Title: Proteome of rainbow trout (Oncorhynchus mykiss) posterior intestinal mucosa 3 days after bath exposure to Yersinia ruckeri biotype 1 (1 to 207 of 1662)

Rainbow trout were bathed for 2 h in Yersinia ruckeri biotype 1 (strain CSF007-82), the Gram-negative agent of enteric redmouth disease in salmonids, and sampled three days later. The posterior intestine was opened, washed to remove digesta, and the mucosa was scraped off. Scrapings were pooled from three fish per sample, digested with trypsin and profiled by data-dependent shotgun mass spectrometry, with abundance estimated from spectral counts.

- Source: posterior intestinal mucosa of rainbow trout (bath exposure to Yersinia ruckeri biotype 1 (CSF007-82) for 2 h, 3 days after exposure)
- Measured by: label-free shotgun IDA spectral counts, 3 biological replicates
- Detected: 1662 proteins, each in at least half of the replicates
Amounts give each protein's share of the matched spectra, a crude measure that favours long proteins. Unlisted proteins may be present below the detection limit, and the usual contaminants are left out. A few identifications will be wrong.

rank,id,protein id,protein name,share (ppm)
1,LOC110491380,A0A8C7PYN7,"Actin alpha 2, smooth muscle",13000
2,HBB,C1BEM6,Hemoglobin subunit beta,12000
3,LOC110485728,A0A8C7P4U3,Myosin heavy chain 11,11000
4,flna,A0A8C7P4Z3,Filamin A,11000
5,A0A8C7P5L9,A0A8C7P5L9,Cathepsin L.1,9400
6,LOC110512994,A0A8C7S4Q9,Beta-actin,8000
7,A0A8C7TCJ8,A0A8C7TCJ8,Collagen alpha-3(VI) chain,7300
8,GSONMT00017263001,A0A060XMV6,Myosin-9,7000
9,LOC110529695,A0A060X3E5,Alpha-galactosidase,6900
10,GSONMT00076427001,A0A060WIG1,Uncharacterized protein,6600
11,P62797,P62797,Histone H4,6500
12,S1,Q90YH3,Simple type II keratin K8a (S1),6300
13,A0A8C7UD74,A0A8C7UD74,Globin domain-containing protein,6000
14,GSONMT00028101001,A0A060XFW6,Histidine kinase/HSP90-like ATPase domain-containing protein,5600
15,GSONMT00072811001,A0A060VX36,Beta-hexosaminidase,5600
16,LOC110533644,A0A8C7R015,Clathrin heavy chain,5400
17,GSONMT00030339001,A0A060X0U9,IF rod domain-containing protein,5400
18,GSONMT00044124001,A0A060X162,Fibrillar collagen NC1 domain-containing protein,5100
19,GSONMT00000244001,A0A060XBB8,Sodium/potassium-transporting ATPase subunit alpha-1,5000
20,LOC118939581,A0A8K9V090,Complement C3,5000
21,GSONMT00066389001,A0A060W458,ATP synthase subunit alpha,5000
22,GSONMT00028424001,A0A060WKF1,Alpha-actinin-4,4600
23,GSONMT00068455001,A0A060WES3,Endoplasmic reticulum chaperone BIP,4600
24,LOC110538446,A0A060YEC0,"Hemoglobin, beta adult 2",4600
25,GSONMT00037315001,A0A060XZJ5,Gastrotropin,4400
26,GSONMT00053239001,A0A060XII9,"Spectrin alpha chain, non-erythrocytic 1",4400
27,eno1a,A0A8C7LPZ0,phosphopyruvate hydratase,4300
28,LOC110495788,A0A8C7R4P9,ATP synthase subunit beta,4300
29,P69069,P69069,Histone H2B,4300
30,GSONMT00073542001,A0A060WEJ3,IF rod domain-containing protein,4200
31,hsc71,P08108,Heat shock cognate 70 kDa protein,4100
32,LOC110496332,A0A8C7VUS7,Cytosolic non-specific dipeptidase,4100
33,tfa,A0A8C7V6K1,Serotransferrin,4000
34,GSONMT00076641001,A0A060VML0,creatine kinase,4000
35,LOC110537946,A0A8C7R2U6,Ferritin,3800
36,GSONMT00075138001,A0A060VSP0,Villin-1,3800
37,LOC110495666,A0A8C7SBX9,Tropomyosin 1,3800
38,O57523,O57523,Apolipoprotein A-I-1,3700
39,GSONMT00065669001,A0A060VPE5,Cathepsin B,3700
40,hba1,P02019,Hemoglobin subunit alpha-1,3500
41,GSONMT00013009001,A0A060XV78,Tubulin beta chain,3500
42,E3,Q8JFG4,Type II keratin E3,3500
43,A0A8K9UWS3,A0A8K9UWS3,VWFD domain-containing protein,3500
44,A0A8K9XTR5,A0A8K9XTR5,VWFA domain-containing protein,3400
45,LOC110494205,A0A8C7RBW9,Tubulin alpha chain,3400
46,LOC110528871,A0A8K9VAQ3,Plastin 1,3300
47,A0A8K9WZ01,A0A8K9WZ01,Albumin domain-containing protein,3300
48,ALDH1L1,A0A8C7PB07,10-formyltetrahydrofolate dehydrogenase,3200
49,GSONMT00081662001,A0A060W008,"Creatine kinase U-type, mitochondrial",3200
50,GSONMT00035829001,A0A060XF74,Glyceraldehyde-3-phosphate dehydrogenase,3200
51,GSONMT00043364001,A0A060XKR4,Cubilin,3000
52,A0A060XSZ2,A0A060XSZ2,Tr-type G domain-containing protein,3000
53,LOC100136251,A0A8C7R931,Leukocyte elastase inhibitor,3000
54,A0A8K9XII8,A0A8K9XII8,transketolase,3000
55,A0A8C7NEB5,A0A8C7NEB5,aldehyde dehydrogenase (NAD(+)),2900
56,LOC110493653,A0A8K9WW86,Protein disulfide-isomerase,2900
57,GSONMT00011562001,A0A060Y6M1,Cytosol aminopeptidase domain-containing protein,2900
58,GSONMT00023914001,A0A060WZC3,Isocitrate dehydrogenase,2800
59,GSONMT00058508001,A0A060WZ77,Aminopeptidase,2800
60,LOC110489325,A0A060VUA9,Triosephosphate isomerase,2800
61,GSONMT00068557001,A0A060W7P5,Calponin-homology (CH) domain-containing protein,2800
62,GSONMT00081666001,A0A060W539,Protein disulfide-isomerase,2800
63,LOC110500268,A0A8C7P9J8,L-lactate dehydrogenase,2700
64,GSONMT00049489001,A0A060XJE9,Tr-type G domain-containing protein,2700
65,P06350,P06350,Histone H1,2700
66,GSONMT00009795001,A0A060WV84,Fructose-bisphosphate aldolase,2700
67,LOC110537928,A0A8C7QZ98,Major vault protein,2700
68,LOC110485343,A0A8K9WNP8,Alpha-mannosidase,2600
69,H33,C1BEZ2,Histone H3,2600
70,LOC110535663,A0A8K9UYX7,"Cadherin 17, LI cadherin (liver-intestine)",2600
71,A0A060Y0G1,A0A060Y0G1,EF-hand domain-containing protein,2500
72,LOC110534249,A0A060VUR1,Histone H2A,2500
73,col1a1a,A0A8C7R225,"Collagen, type I, alpha 1a",2500
74,A0A8C7WH08,A0A8C7WH08,Pyruvate carboxylase,2500
75,A0A8C7RPY0,A0A8C7RPY0,Collagen alpha-2(VI) chain,2500
76,GSONMT00064360001,A0A060W1N4,C-type lectin domain-containing protein,2500
77,GSONMT00005022001,A0A060XQ11,"60 kDa heat shock protein, mitochondrial",2400
78,GSONMT00053047001,A0A060XLW3,Plastin-2,2400
79,fuca2,A0A8C7RUE2,Alpha-L-fucosidase,2400
80,GSONMT00010279001,A0A060YAV7,Xaa-Pro dipeptidase,2300
81,grp94,D9UB75,Endoplasmin,2300
82,LOC110534513,A0A060Y7C6,Small ribosomal subunit protein eS1,2300
83,LOC110487461,A0A8C7LHM6,Lamin A/C,2300
84,ctsh,A0A060YPS5,Pro-cathepsin H,2300
85,LOC110526352,A0A8C7T2Z2,Pyruvate kinase,2300
86,A0A8C7NL54,A0A8C7NL54,"Filamin B, like",2200
87,gstr,A0A060YUE9,Glutathione S-transferase rho,2200
88,GSONMT00012779001,A0A060XXK9,Ependymin,2200
89,LOC110507556,A0A060WCS8,Transgelin,2200
90,GSONMT00026718001,A0A060YM22,C-type lectin domain-containing protein,2200
91,GSONMT00015259001,A0A060YQH4,Galectin,2200
92,tpm2,A0A8C7PGQ9,Tropomyosin 2 (beta),2200
93,A0A8C7R2N5,A0A8C7R2N5,Transaldolase,2100
94,LOC110485899,A0A8C7VBD1,Type I keratin S8,2100
95,prdx1,A0A8C7QVU8,Peroxiredoxin-1,2100
96,hbb1,P02142,Hemoglobin subunit beta-1,2100
97,GSONMT00082772001,A0A060W6S3,Annexin,2100
98,GSONMT00057128001,A0A060XXW6,Rab GDP dissociation inhibitor,2100
99,tln1,A0A8C7W056,Talin 1,2000
100,GSONMT00006931001,A0A060XS59,Protein disulfide-isomerase,2000
101,GSONMT00038840001,A0A060WNZ4,Malate dehydrogenase,2000
102,aldh9a1a.1,A0A8C7TT42,"Aldehyde dehydrogenase 9 family, member A1a, tandem duplicate 1",2000
103,acadm,A0A8K9Y1D3,40S ribosomal protein S8,2000
104,GSONMT00007169001,A0A060YVS8,Large ribosomal subunit protein uL4 C-terminal domain-containing protein,2000
105,LOC110509901,A0A8C7V2M0,Myeloid-specific peroxidase,2000
106,GSONMT00040665001,A0A060X772,IF rod domain-containing protein,2000
107,GSTO1,C1BFM5,Glutathione S-transferase omega,1900
108,LOC110538411,A0A8C7NHQ6,Fatty-acid amide hydrolase 1,1900
109,A0A8K9UNS1,A0A8K9UNS1,VWFA domain-containing protein,1900
110,GSONMT00005272001,A0A060YDT1,Peroxiredoxin-2,1900
111,GSONMT00062638001,A0A060X7F8,14-3-3 protein epsilon,1800
112,A0A8C7QLC2,A0A8C7QLC2,Macrophage-capping protein,1800
113,A0A060YDZ1,A0A060YDZ1,ADF-H domain-containing protein,1800
114,GSONMT00030792001,A0A060XIH6,Isocitrate dehydrogenase,1800
115,GSONMT00041944001,A0A060Y142,Beta-galactosidase,1800
116,A0A8C7V600,A0A8C7V600,Vinculin,1800
117,GSONMT00066212001,A0A060W4D6,Uncharacterized protein,1800
118,A0A8K9V6B3,A0A8K9V6B3,Maltase,1800
119,LOC110491955,A0A8C7RDK4,EF-hand domain-containing protein,1800
120,GSONMT00054331001,A0A060XWL1,DNA-(apurinic or apyrimidinic site) lyase,1800
121,rack1,A0A060Y9K3,Small ribosomal subunit protein RACK1,1800
122,A0A8C7QN49,A0A8C7QN49,IF rod domain-containing protein,1700
123,A0A8K9WLY7,A0A8K9WLY7,"Tetratricopeptide repeat, ankyrin repeat and coiled-coil containing 2b",1700
124,calr3a,A0A8C7RHI0,Calreticulin,1700
125,GSONMT00000260001,A0A060WQY0,Gelsolin,1700
126,HADHA,A0A8C7RNN7,"Trifunctional enzyme subunit alpha, mitochondrial",1700
127,LOC110537292,A0A8C7WKM4,Moesin a,1600
128,LOC110507159,A0A8C7UWG2,Alpha-2-macroglobulin-like,1600
129,GSONMT00001777001,A0A060WX43,"6-phosphogluconate dehydrogenase, decarboxylating",1600
130,GSONMT00057778001,A0A060XM62,60S ribosomal protein L7a,1600
131,gpia,A0A8C7PFP7,Glucose-6-phosphate isomerase,1600
132,GSONMT00049484001,A0A060XR46,Adenylyl cyclase-associated protein,1600
133,A0A8C7NHI7,A0A8C7NHI7,Plectin b,1600
134,pgk1,A0A8C7TXB7,Phosphoglycerate kinase,1600
135,Q6UFZ8,Q6UFZ8,14-3-3 protein beta/alpha-2,1600
136,LOC110486482,A0A060XQE9,Calponin,1500
137,LOC110527644,A0A8C7LPT5,adenosylhomocysteinase,1500
138,PROF1,C1BHQ1,Profilin,1500
139,GSONMT00080692001,A0A060VYB6,40S ribosomal protein SA,1500
140,GSONMT00003999001,A0A060XFE1,Cytoplasmic dynein 1 heavy chain 1,1500
141,LOC110498058,A0A8C7NZF2,Collagen alpha-1(XII) chain,1500
142,cathy,A0A8C7QEW4,Cathepsin Z,1500
143,LOC110486351,A0A8C7T089,Globin domain-containing protein,1500
144,P26351,P26351,Thymosin beta-11,1500
145,ctsa,A0A060WYC3,Carboxypeptidase,1500
146,GSONMT00056789001,A0A060X654,"Aconitate hydratase, mitochondrial",1500
147,tera,A0A8C7PPW4,Transitional endoplasmic reticulum ATPase,1500
148,A0A8C7UTT9,A0A8C7UTT9,"Collagen, type XII, alpha 1b",1500
149,GSONMT00032733001,A0A060YPU8,Annexin,1500
150,LOC110487235,A0A8C7TD65,Xaa-Pro aminopeptidase 1,1400
151,A0A8C7P5P3,A0A8C7P5P3,Protein disulfide-isomerase A4,1400
152,ncl,A0A8C7LXD8,Nucleolin,1400
153,A0A8K9UTV0,A0A8K9UTV0,PDZ domain-containing protein,1400
154,hsd17b4,A0A8C7SNU0,Peroxisomal multifunctional enzyme type 2,1400
155,GSONMT00018287001,A0A060YY24,Lumican,1400
156,LOC110536796,A0A060YCL6,Small ribosomal subunit protein uS4,1400
157,GSONMT00021472001,A0A060Y0S7,Peptidyl-prolyl cis-trans isomerase,1400
158,GSONMT00074562001,A0A060VSE8,glucuronosyltransferase,1400
159,LOC110500376,A0A8C7NTU3,RNA helicase,1400
160,GSONMT00046542001,A0A060X302,N-acyl-aliphatic-L-amino acid amidohydrolase,1400
161,GSONMT00072936001,A0A060WJ75,Ras-related protein Rab-1A,1400
162,LOC110489891,A0A8C7VI77,unspecific monooxygenase,1400
163,lmnb2,A0A8C7PJQ5,Lamin B2,1300
164,GSONMT00017089001,A0A060Y1Q8,Glyceraldehyde-3-phosphate dehydrogenase,1300
165,LOC110524183,A0A8C7NL74,Cystathionine gamma-lyase,1300
166,A0A8K9XNQ7,A0A8K9XNQ7,"Actinin, alpha 1",1300
167,A0A8K9UYN5,A0A8K9UYN5,VWFA domain-containing protein,1300
168,LOC110501989,A0A8C7W8L1,VWFA domain-containing protein,1300
169,LOC110527949,A0A060W2P7,Dolichyl-diphosphooligosaccharide--protein glycosyltransferase subunit 1,1300
170,LOC110494133,A0A060WPZ4,60S acidic ribosomal protein P0,1300
171,GSONMT00072030001,A0A060WHZ7,Ferritin,1300
172,GSONMT00035681001,A0A060XEX6,Glucose-6-phosphate 1-dehydrogenase,1300
173,LOC118939547,A0A8K9UPL6,Peptidase M20 dimerisation domain-containing protein,1300
174,LOC110497793,A0A8C7VV28,S-(hydroxymethyl)glutathione dehydrogenase,1300
175,hpxb,A0A8C7SZC7,Hemopexin,1300
176,GSONMT00047702001,A0A060YN45,Glycerol-3-phosphate dehydrogenase,1300
177,GSONMT00014863001,A0A060XYR3,Amine oxidase,1300
178,pnp6,A0A8K9UQY5,Purine nucleoside phosphorylase,1300
179,LOC110528485,A0A8C7UTF8,protein-glutamine gamma-glutamyltransferase,1300
180,GSONMT00007355001,A0A060WNR9,H(+)-transporting two-sector ATPase,1300
181,gdh03,A0A8C7RAZ1,glutamate dehydrogenase,1300
182,GSONMT00044099001,A0A060Y8N1,N-acetyltaurine hydrolase,1300
183,LOC110538594,A0A8C7PI98,Large ribosomal subunit protein uL3,1200
184,GSONMT00012021001,A0A060X3T0,Copine-3,1200
185,GSONMT00026720001,A0A060YF93,C-type lectin domain-containing protein,1200
186,GSONMT00049150001,A0A060XQH4,Methanethiol oxidase,1200
187,GSONMT00043865001,A0A060WRU1,aldose reductase,1200
188,tcp1,A0A060Y028,T-complex protein 1 subunit alpha,1200
189,GSONMT00051565001,A0A060X9Q7,ACB domain-containing protein,1200
190,LOC110486878,A0A060Y577,Small ribosomal subunit protein uS5,1200
191,GSONMT00003836001,A0A060XJN3,ADP/ATP translocase,1200
192,LOC110534271,A0A8C7Q375,40S ribosomal protein S6,1200
193,A0A8C7T8Z7,A0A8C7T8Z7,Thioredoxin,1200
194,A0A8C7QYB0,A0A8C7QYB0,Staphylococcal nuclease domain-containing protein,1200
195,GSONMT00034931001,A0A060WMF8,"C-1-tetrahydrofolate synthase, cytoplasmic",1200
196,LOC110506435,A0A8C7U8G5,Sorbitol dehydrogenase,1200
197,GSONMT00056359001,A0A060Y248,Glucosamine-6-phosphate isomerase,1200
198,GSONMT00062185001,A0A060WTA5,40S ribosomal protein S4,1200
199,LOC110485953,A0A8C7Q6P7,Acyl-coenzyme A oxidase,1100
200,GSONMT00017960001,W5S4D9,Proteasome activator complex subunit 1,1100
201,A0A8C7S153,A0A8C7S153,"Sulfide:quinone oxidoreductase, mitochondrial",1100
202,lmnb1,A0A8L0DMH7,Lamin B1,1100
203,GSONMT00075409001,A0A060WGN8,IF rod domain-containing protein,1100
204,GSONMT00013545001,A0A060XZL2,Ubiquitin-like domain-containing protein,1100
205,ppib,A0A060VUI9,Peptidyl-prolyl cis-trans isomerase,1100
206,LOC110493970,A0A060XAU1,EF-hand domain-containing protein,1100
207,hsdl2,A0A8K9WQH6,Hydroxysteroid dehydrogenase-like protein 2,1100

Values are each protein's share of the sample's spectral counts, not absolute amounts. Smooth muscle actin, myosin heavy chain 11, filamin A and collagens rank near the top, above the enterocyte markers, so the scrapings carry a substantial share of the underlying muscle and connective tissue as well as epithelium. Haemoglobin chains, serotransferrin and apolipoprotein A-I reflect blood in the tissue, which is expected given the hyperaemia seen in this disease. Enterocyte proteins such as villin-1, gastrotropin, cubilin and keratin 8 are present, alongside abundant lysosomal hydrolases including cathepsins L and B, alpha-galactosidase and beta-hexosaminidase.